fhuC (Iron(3+)-hydroxamate import ATP-binding protein FhuC), Escherichia coli

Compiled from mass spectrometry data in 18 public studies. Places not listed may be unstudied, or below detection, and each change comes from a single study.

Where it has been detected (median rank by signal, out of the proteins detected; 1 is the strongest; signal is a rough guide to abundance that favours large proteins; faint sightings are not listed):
cultured cells (Escherichia coli with Escherichia virus T7)  rank 1100 of 2700 (1 study)
cultured cells  rank 1200 of 2100 (9 studies, middle half 1100 to 1300)
biofilm  rank 1700 of 2500 (1 study)

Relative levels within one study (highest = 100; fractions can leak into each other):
fractions of cultured cells: membrane vesicles, gradient fraction 4 100, membrane vesicles, gradient fraction 5 77, membrane vesicles, gradient fraction 3 72, membranes 62, down to membrane vesicles 43

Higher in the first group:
uropathogenic Escherichia coli CFT073 cells grown in MOPS glucose minimal medium; fur deletion vs wild type, anaerobic growth: 39-fold (n=3)
uropathogenic Escherichia coli CFT073 cells grown in MOPS glucose minimal medium; fur ryhB double deletion vs wild type, anaerobic growth: 41-fold (n=3)
uropathogenic Escherichia coli CFT073 cells grown in MOPS glucose minimal medium; fur ryhB double deletion vs wild type, aerobic growth: 3.7-fold (n=3)
uropathogenic Escherichia coli CFT073 cells grown in MOPS glucose minimal medium; aerobic vs anaerobic growth, wild type: 9.1-fold (n=3); this study has 5 more such comparisons
Escherichia coli K-12 cells growing in LB; 90 min outgrowth vs stationary phase (0 min): quantified only in 90 min (n=2)
Escherichia coli K-12 MG1655 cells grown in Gutnick minimal medium and nitrogen-starved for 24 h; sdsR deletion vs wild type: 1.3-fold (n=3)
Escherichia coli K-12 MG1655 cultures; 5x rnpA49 amplification vs rnpA49 parent, both at 40 C: 2.2-fold (n=2)
Escherichia coli BW25113 cells grown in Mueller Hinton broth, exponential phase; tolC ybjP double deletion vs wild type, exponential phase: 2.7-fold (n=3)
Escherichia coli BW25113 cells grown in Mueller Hinton broth, stationary phase; tolC ybjP double deletion vs wild type, stationary phase: 1.8-fold (n=3)

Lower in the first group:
Escherichia coli K-12 cells; editing-deficient IleRS vs wild-type IleRS, both with clpB deletion and valine added: 2.5-fold (n=4)
Escherichia coli K-12 cells; editing-deficient IleRS vs wild-type IleRS, both with clpB deletion and norvaline added: 2-fold (n=4)
Escherichia coli K-12 cells; valine added vs no addition, editing-deficient IleRS with clpB deletion: 2.1-fold (n=4)
Escherichia coli K-12 cells; norvaline added vs no addition, editing-deficient IleRS with clpB deletion: 1.9-fold (n=4); this study has 2 more such comparisons
soluble fraction of E. coli delta metC cells grown in minimal medium to stationary phase; Resc4 expression vs natural metC expression: 1.8-fold (n=3)